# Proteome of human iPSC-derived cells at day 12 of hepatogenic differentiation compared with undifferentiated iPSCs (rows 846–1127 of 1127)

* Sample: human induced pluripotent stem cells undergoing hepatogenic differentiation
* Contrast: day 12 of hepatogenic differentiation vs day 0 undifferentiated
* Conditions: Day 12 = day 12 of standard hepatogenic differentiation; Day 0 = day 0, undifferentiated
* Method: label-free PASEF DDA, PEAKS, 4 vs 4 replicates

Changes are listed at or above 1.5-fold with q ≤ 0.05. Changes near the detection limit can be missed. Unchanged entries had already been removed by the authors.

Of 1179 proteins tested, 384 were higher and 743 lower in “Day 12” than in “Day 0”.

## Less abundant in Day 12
Eukaryotic translation initiation factor 5A-1 (EIF5A): 2.1-fold; WD repeat-containing protein 5 (WDR5): 2.1-fold; Eukaryotic translation initiation factor 3 subunit I (EIF3I): 2.1-fold; Nucleophosmin (NPM1): 2-fold; 40S ribosomal protein S26 (RPS26): 2-fold; Large ribosomal subunit protein mL37 (MRPL37): 2-fold; Chromobox homolog 3 (HP1 gamma homolog Drosophila) (CBX3): 2-fold; 40S ribosomal protein S5 (RPS5): 2-fold; Isoleucine--tRNA ligase, cytoplasmic (IARS1): 2-fold; Large ribosomal subunit protein uL11 (RPL12): 2-fold; Small ribosomal subunit protein eS6 (RPS6): 2-fold; Splicing factor, proline- and glutamine-rich (SFPQ): 2-fold; Aspartate--tRNA ligase, cytoplasmic (DARS1): 2-fold.
Small ribosomal subunit protein RACK1 (RACK1): 2-fold; Small ribosomal subunit protein eS8 (RPS8): 2-fold; Transformer-2 protein homolog alpha (TRA2A): 2-fold; 26S proteasome non-ATPase regulatory subunit 1 (PSMD1): 2-fold; Large ribosomal subunit protein uL29 (RPL35): 2-fold; Large ribosomal subunit protein eL43 (RPL37A): 2-fold; Transketolase (TKT): 2-fold; X-ray repair cross-complementing protein 5 (XRCC5): 2-fold; Eukaryotic translation initiation factor 3 subunit J (EIF3J): 2-fold; Casein kinase II subunit beta (CSNK2B): 2-fold; RNA-binding motif protein, X chromosome (RBMX): 2-fold; Cytokine-like nuclear factor N-PAC (GLYR1): 2-fold; Serine/threonine-protein phosphatase 6 regulatory subunit 3 (PPP6R3): 2-fold.
CTP synthase 1 (CTPS1): 2-fold; DBIRD complex subunit ZNF326 (ZNF326): 2-fold; U6 snRNA-associated Sm-like protein LSm3 (LSM3): 2-fold; Small ribosomal subunit protein uS9m (MRPS9): 2-fold; Regulator of chromosome condensation 1 isoform 2 (RCC1): 2-fold; cDNA FLJ93570 highly similar to Homo sapiens phosphoribosyl pyrophosphate synthetase-associated protein 2 (PRPSAP2) mRNA (B2R7R5): 2-fold; Serine/threonine-protein kinase 26 (STK26): 2-fold; Eukaryotic translation initiation factor 3 subunit D (EIF3D): 2-fold; Chromobox protein homolog 5 (CBX5): 2-fold; 60S ribosomal protein L29 (RPL29): 2-fold; Luc7-like protein 3 (LUC7L3): 2-fold; Ribosomal protein L15 (RPL15): 2-fold; Cleavage stimulation factor subunit 1 (CSTF1): 2-fold.
Cytoskeleton-associated protein 5 (CKAP5): 2-fold; Exportin-1 (XPO1): 2-fold; Nuclear RNA export factor 1 (NXF1): 2-fold; Heterogeneous nuclear ribonucleoprotein D0 (HNRNPD): 2-fold; Cadherin-1 (CDH1): 2-fold; RNA-binding protein 8A (RBM8A): 2-fold; Protein dpy-30 homolog (DPY30): 2-fold; Splicing factor 3B subunit 3 (SF3B3): 2-fold; SUMO-1 activating enzyme subunit 1 isoform CRA_b (SAE1): 2-fold; Serine/threonine-protein phosphatase (PPP5C): 2-fold; Interleukin enhancer-binding factor 2 (ILF2): 2-fold; TAR DNA-binding protein 43 (TARDBP): 2-fold; Microsomal glutathione S-transferase 1 (MGST1): 2-fold.
Protein enabled homolog (ENAH): 2-fold; X-ray repair cross-complementing protein 6 (XRCC6): 2-fold; Serine/arginine repetitive matrix 1 isoform 1 (SRRM1): 2-fold; Eukaryotic translation initiation factor 2 subunit 3 (EIF2S3): 2-fold; Cleavage stimulation factor subunit 3 (CSTF3): 2-fold; GRB10-interacting GYF protein 2 (GIGYF2): 2-fold; Large ribosomal subunit protein uL1m (MRPL1): 2-fold; Translin (TSN): 2-fold; Transcription elongation regulator 1 (TCERG1): 2-fold; Large ribosomal subunit protein mL50 (MRPL50): 2-fold; Mitochondrial import inner membrane translocase subunit TIM44 (TIMM44): 2-fold; Ribosomal protein L27a (RPL27A): 2-fold; RNA-binding protein 10 (DKFZp686E2459): 2-fold.
Small ribosomal subunit protein eS7 (RPS7): 2-fold; Ubiquitin-conjugating enzyme E2E 2 (UBC4/5 homolog yeast) isoform CRA_a (UBE2E2): 2-fold; Centromere/kinetochore protein zw10 homolog (ZW10): 2-fold; Nuclear pore complex protein Nup133 (NUP133): 1.9-fold; Eukaryotic translation initiation factor 5B (EIF5B): 1.9-fold; ATP-dependent RNA helicase DHX15 (DHX15): 1.9-fold; Pre-mRNA-processing factor 40 homolog A (PRPF40A): 1.9-fold; PRRC2A (A0A1U9X985): 1.9-fold; SNW domain-containing protein 1 (SNW1): 1.9-fold; Sister chromatid cohesion protein PDS5 homolog B (PDS5B): 1.9-fold; Guanine nucleotide-binding protein subunit alpha-13 (GNA13): 1.9-fold; F-box-like/WD repeat-containing protein TBL1XR1 (TBL1XR1): 1.9-fold; Aldo-keto reductase family 1 member B1 (AKR1B1): 1.9-fold.
T-complex protein 1 subunit gamma (CCT3): 1.9-fold; Mitochondrial import inner membrane translocase subunit Tim13 (TIMM13): 1.9-fold; Ubiquitin carboxyl-terminal hydrolase 7 (USP7): 1.9-fold; Transmembrane protein 33 isoform CRA_a (TMEM33): 1.9-fold; Small ribosomal subunit protein eS1 (RPS3A): 1.9-fold; Serine/arginine-rich splicing factor 10 isoform 1 (SRSF10): 1.9-fold; Eukaryotic translation initiation factor 3 subunit E (EIF3E): 1.9-fold; Dihydropyrimidinase-related protein 2 (DPYSL2): 1.9-fold; RPL14 protein (RPL14): 1.9-fold; Eukaryotic translation initiation factor 2 subunit 1 (EIF2S1): 1.9-fold; Heterogeneous nuclear ribonucleoprotein F (HNRNPF): 1.9-fold; Large ribosomal subunit protein eL20 (RPL18A): 1.9-fold; Large ribosomal subunit protein bL9m (MRPL9): 1.9-fold.
Serine/arginine-rich-splicing factor 7 (SRSF7): 1.9-fold; Small ribosomal subunit protein eS17 (RPS17): 1.9-fold; Splicing factor 1 isoform CRA_a (SF1): 1.9-fold; 28 kDa heat- and acid-stable phosphoprotein (PDAP1): 1.9-fold; Small acidic protein (SMAP): 1.9-fold; Eukaryotic translation initiation factor 2 subunit 2 (EIF2S2): 1.9-fold; GTP-binding nuclear protein Ran (RAN): 1.9-fold; Polynucleotide 5'-hydroxyl-kinase NOL9 (NOL9): 1.9-fold; Gamma-glutamylcyclotransferase (GGCT): 1.9-fold; Asparagine--tRNA ligase, cytoplasmic (NARS1): 1.9-fold; Exosome complex exonuclease RRP44 (DIS3): 1.9-fold; Glycine--tRNA ligase (GARS1): 1.9-fold; Alpha-actinin-4 (ACTN4): 1.9-fold.
Heterogeneous nuclear ribonucleoprotein H (HNRNPH1): 1.9-fold; Single-stranded DNA-binding protein, mitochondrial (SSBP1): 1.9-fold; Protein LSM12 (LSM12): 1.9-fold; Proteasomal ubiquitin receptor ADRM1 (ADRM1): 1.9-fold; ATP-binding cassette sub-family F member 1 (ABCF1): 1.9-fold; D-3-phosphoglycerate dehydrogenase (PHGDH): 1.9-fold; 40S ribosomal protein SA (RPSA): 1.9-fold; Large ribosomal subunit protein uL2 (RPL8): 1.9-fold; Heterogeneous nuclear ribonucleoprotein U (HNRNPU): 1.9-fold; Pre-mRNA-processing factor 19 (PRPF19): 1.9-fold; PRPF4 protein (PRPF4): 1.9-fold; WD repeat-containing protein 18 (WDR18): 1.9-fold; YTH domain-containing family protein 3 (YTHDF3): 1.9-fold.
Heat shock protein HSP 90-alpha (HSP90AA1): 1.9-fold; DTYMK protein (DTYMK): 1.9-fold; cDNA FLJ93619 highly similar to Homo sapiens PRP4 pre-mRNA processing factor 4 homolog (yeast) (PRPF4) mRNA (B2R7V4): 1.9-fold; DAZ-associated protein 1 (DAZAP1): 1.9-fold; Regulator of nonsense transcripts 1 (UPF1): 1.9-fold; Spermine synthase (SMS): 1.9-fold; Eukaryotic translation initiation factor 3 subunit H (EIF3H): 1.9-fold; Non-POU domain-containing octamer-binding protein (NONO): 1.9-fold; Nuclear pore complex protein Nup214 (NUP214): 1.9-fold; Nuclear pore complex protein Nup98-Nup96 (NUP98): 1.9-fold; Enhancer of rudimentary homolog (ERH): 1.9-fold; NudC domain-containing protein 2 (NUDCD2): 1.9-fold; Nuclear pore complex protein Nup88 (NUP88): 1.9-fold.
cDNA FLJ75556 highly similar to Homo sapiens ribosomal protein L14 mRNA (A8K7N0): 1.9-fold; Zinc finger Ran-binding domain-containing protein 2 (ZRANB2): 1.8-fold; Tubulin gamma-1 chain (TUBG1): 1.8-fold; CCR4-NOT transcription complex subunit 3 (CNOT3): 1.8-fold; Cleavage and polyadenylation specificity factor subunit 1 (CPSF1): 1.8-fold; Phosphoribosyl pyrophosphate synthetase-associated protein 1 isoform CRA_a (PRPSAP1): 1.8-fold; 39S ribosomal protein L22 mitochondrial (MRPL22): 1.8-fold; H/ACA ribonucleoprotein complex subunit 1 (GAR1): 1.8-fold; Importin-9 (IPO9): 1.8-fold; 60S ribosomal protein L6 (RPL6): 1.8-fold; Stress-induced-phosphoprotein 1 (STIP1): 1.8-fold; cDNA FLJ52567 highly similar to Renin receptor (B7Z4S4): 1.8-fold; Ribosomal protein large P2 isoform CRA_a (RPLP2): 1.8-fold.
DEAH (Asp-Glu-Ala-His) box polypeptide 30 isoform CRA_b (DHX30): 1.8-fold; Small nuclear ribonucleoprotein Sm D1 (SNRPD1): 1.8-fold; Serine/arginine-rich splicing factor 5 (SRSF5): 1.8-fold; Large ribosomal subunit protein uL11m (MRPL11): 1.8-fold; Cullin-4A (CUL4A): 1.8-fold; Nuclear pore complex protein Nup160 (NUP160): 1.8-fold; Proteasome subunit alpha type-5 (PSMA5): 1.8-fold; Glutamine--tRNA ligase (QARS1): 1.8-fold; Epididymis secretory protein Li 85 (PCBP1): 1.8-fold; BAG family molecular chaperone regulator 2 (BAG2): 1.8-fold; H/ACA ribonucleoprotein complex subunit 2 (NHP2): 1.8-fold; Ataxin-10 (ATXN10): 1.8-fold; H/ACA ribonucleoprotein complex subunit 3 (NOP10): 1.8-fold.
Zinc finger protein 638 (ZNF638): 1.8-fold; Mid1-interacting protein 1 (MID1IP1): 1.8-fold; Serrate RNA effector molecule homolog (SRRT): 1.8-fold; CCR4-NOT transcription complex subunit 1 (CNOT1): 1.8-fold; Mitochondrial import receptor subunit TOM22 homolog (TOMM22): 1.8-fold; Protein phosphatase 1B (PPM1B): 1.8-fold; Enolase-phosphatase E1 (ENOPH1): 1.8-fold; Heterogeneous nuclear ribonucleoprotein U-like protein 1 (HNRNPUL1): 1.8-fold; Eukaryotic translation initiation factor 4 gamma 2 (EIF4G2): 1.8-fold; TP53-binding protein 1 (TP53BP1): 1.8-fold; Ribosomal protein L19 (RPL19): 1.8-fold; X-ray repair complementing defective repair in Chinese hamster cells 1 isoform CRA_b (XRCC1): 1.8-fold; Peptidyl-prolyl cis-trans isomerase-like 1 (PPIL1): 1.8-fold.
Alpha-galactosidase (GLA): 1.8-fold; Sodium-coupled neutral amino acid symporter 2 (SLC38A2): 1.8-fold; Mitochondrial transcription factor A (E5KSX8): 1.8-fold; Probable ATP-dependent RNA helicase DDX23 (DDX23): 1.8-fold; Elongation factor 1-beta (EEF1B2): 1.8-fold; Hsp90 co-chaperone Cdc37 (CDC37): 1.8-fold; Large ribosomal subunit protein mL45 (MRPL45): 1.8-fold; Large ribosomal subunit protein eL22 (RPL22): 1.8-fold; Emerin (EMD): 1.8-fold; Platelet-activating factor acetylhydrolase IB subunit alpha1 (PAFAH1B3): 1.8-fold; Small ribosomal subunit protein uS8 (RPS15A): 1.8-fold; CBX1 protein (CBX1): 1.7-fold; Dual specificity mitogen-activated protein kinase kinase 1 (MAP2K1): 1.7-fold.
Alpha-endosulfine (ENSA): 1.7-fold; ADP-sugar pyrophosphatase (NUDT5): 1.7-fold; Importin subunit alpha-3 (KPNA4): 1.7-fold; Serine/arginine-rich splicing factor 3 (SRSF3): 1.7-fold; Large ribosomal subunit protein uL14m (MRPL14): 1.7-fold; Striatin-4 (STRN4): 1.7-fold; Heat shock 70 kDa protein 4 (HSPA4): 1.7-fold; YLP motif-containing protein 1 (YLPM1): 1.7-fold; SWI/SNF-related matrix-associated actin-dependent regulator of chromatin subfamily D member 1 (SMARCD1): 1.7-fold; Small glutamine-rich tetratricopeptide repeat-containing protein alpha (SGTA): 1.7-fold; Nucleoporin p54 (NUP54): 1.7-fold; ATPase family AAA domain-containing protein 3B (ATAD3B): 1.7-fold; 60S acidic ribosomal protein P0 (RPLP0): 1.7-fold.
DNA-directed RNA polymerases I II and III subunit RPABC3 (POLR2H): 1.7-fold; Cell division cycle and apoptosis regulator protein 1 (CCAR1): 1.7-fold; Translation initiation factor eIF2B subunit gamma (EIF2B3): 1.7-fold; Small ribosomal subunit protein eS10 (RPS10): 1.7-fold; Ran-binding protein 3 (RANBP3): 1.7-fold; OCIA domain containing 1 isoform CRA_a (OCIAD1): 1.7-fold; U1 small nuclear ribonucleoprotein C (SNRPC): 1.7-fold; Elongation factor 2 (EEF2): 1.7-fold; Heterogeneous nuclear ribonucleoprotein L-like (HNRNPLL): 1.7-fold; Serine/arginine-rich splicing factor 11 (SRSF11): 1.7-fold; KH domain-containing, RNA-binding, signal transduction-associated protein 1 (KHDRBS1): 1.7-fold; Cancer-related nucleoside-triphosphatase (NTPCR): 1.7-fold; Splicing factor U2AF 65 kDa subunit (U2AF2): 1.7-fold.
39S ribosomal protein L4 mitochondrial (MRPL4): 1.7-fold; 17S U2 SnRNP complex component HTATSF1 (HTATSF1): 1.7-fold; 26S proteasome non-ATPase regulatory subunit 4 (PSMD4): 1.7-fold; Histone-arginine methyltransferase CARM1 (CARM1): 1.7-fold; Small ribosomal subunit protein mS27 (MRPS27): 1.7-fold; Heterogeneous nuclear ribonucleoprotein A3 (HNRNPA3): 1.7-fold; E3 ubiquitin-protein ligase UBR4 (UBR4): 1.7-fold; Serine/arginine-rich splicing factor 9 (SRSF9): 1.7-fold; cDNA FLJ54552 highly similar to Heterogeneous nuclear ribonucleoprotein K (HNRNPK): 1.7-fold; Spliceosome associated factor 3, U4/U6 recycling protein (SART3): 1.7-fold; Translin-associated factor X isoform CRA_c (TSNAX): 1.7-fold; PGRMC1 protein (PGRMC1): 1.7-fold; DnaJ homolog subfamily C member 8 (DNAJC8): 1.7-fold.
Polypyrimidine tract-binding protein 1 (PTBP1): 1.7-fold; Jupiter microtubule associated homolog 2 (JPT2): 1.7-fold; SH3-domain GRB2-like 1 (SH3GL1): 1.7-fold; Microtubule-associated protein 1S (MAP1S): 1.6-fold; Heat shock 70 kDa protein 1A (HSPA1A): 1.6-fold; NADH dehydrogenase [ubiquinone] 1 alpha subcomplex subunit 6 (NDUFA6): 1.6-fold; Prefoldin subunit 5 (PFDN5): 1.6-fold; ATP-dependent zinc metalloprotease YME1L1 (YME1L1): 1.6-fold; Acyl carrier protein, mitochondrial (NDUFAB1): 1.6-fold; Glyceraldehyde-3-phosphate dehydrogenase (GAPDH): 1.6-fold; Inorganic pyrophosphatase (PPA1): 1.6-fold; HCG2025883 isoform CRA_b (POLR2C): 1.6-fold; DNA repair nuclease/redox regulator APEX1 (APEX1): 1.6-fold.
ATP-dependent RNA helicase DDX19A (DDX19A): 1.6-fold; ClpX caseinolytic peptidase X homolog (E. coli) isoform CRA_a (CLPX): 1.6-fold; Microtubule-associated protein RP/EB family member 2 isoform CRA_a (MAPRE2): 1.6-fold; Cytochrome c (CYCS): 1.6-fold; RNA polymerase-associated protein RTF1 homolog (RTF1): 1.6-fold; Replication protein A3 14kDa (RPA3): 1.6-fold; Large ribosomal subunit protein mL44 (MRPL44): 1.6-fold; Ubiquitin carboxyl-terminal hydrolase 9X (USP9X): 1.6-fold; Elongation factor Ts, mitochondrial (TSFM): 1.6-fold; Negative elongation factor E (NELFE): 1.6-fold; Paraspeckle component 1 (PSPC1): 1.6-fold; Prefoldin subunit 3 (VBP1): 1.6-fold; Histone H2A type 1-C (H2AC6): 1.6-fold.
Proteasome subunit beta type-6 (PSMB6): 1.6-fold; Nucleolysin TIA-1 isoform p40 (TIA1): 1.6-fold; DNAJB1 protein (DNAJB1): 1.6-fold; Enhancer of mRNA-decapping protein 4 (EDC4): 1.6-fold; Protein unc-45 homolog A (UNC45A): 1.6-fold; DnaJ homolog subfamily A member 3, mitochondrial (DNAJA3): 1.6-fold; Small ribosomal subunit protein mS31 (MRPS31): 1.6-fold; RNA polymerase II subunit A C-terminal domain phosphatase SSU72 (SSU72): 1.6-fold; COP9 signalosome complex subunit 8 (COPS8): 1.6-fold; BOS complex subunit NCLN (NCLN): 1.6-fold; Proteasome subunit alpha type-3 (PSMA3): 1.6-fold; Desmocollin 2 (DSC2): 1.6-fold; H/ACA ribonucleoprotein complex subunit DKC1 (DKC1): 1.6-fold.
Lipolysis-stimulated lipoprotein receptor (LSR): 1.6-fold; Formin-binding protein 1-like (FNBP1L): 1.6-fold; Tubulin-specific chaperone E (TBCE): 1.6-fold; Serine/arginine-rich splicing factor 1 (SRSF1): 1.6-fold; Dolichyl-diphosphooligosaccharide--protein glycosyltransferase subunit STT3B (STT3B): 1.5-fold; Coxsackievirus and adenovirus receptor (CXADR): 1.5-fold; 182 kDa tankyrase-1-binding protein (TNKS1BP1): 1.5-fold; Chromatin target of PRMT1 protein (CHTOP): 1.5-fold; YTH domain-containing protein 1 (YTHDC1): 1.5-fold; Nucleoporin Nup43 (NUP43): 1.5-fold; Synaptic vesicle membrane protein VAT-1 homolog (VAT1): 1.5-fold; Prefoldin subunit 4 (PFDN4): 1.5-fold; Casein kinase II subunit alpha' (CSNK2A2): 1.5-fold.
26S proteasome regulatory subunit 4 (PSMC1): 1.5-fold; BolA-like protein 2 (BOLA2): 1.5-fold; 26S proteasome regulatory subunit 10B (PSMC6): 1.5-fold; Eukaryotic translation initiation factor 3 subunit G (EIF3G): 1.5-fold; Thyroid hormone receptor-associated protein 3 (THRAP3): 1.5-fold; Purine nucleoside phosphorylase (PNP): 1.5-fold; Large ribosomal subunit protein mL41 (MRPL41): 1.5-fold; Elongation factor 1-gamma (EEF1G): 1.5-fold; Mitochondrial import inner membrane translocase subunit TIM50 (TIMM50): 1.5-fold.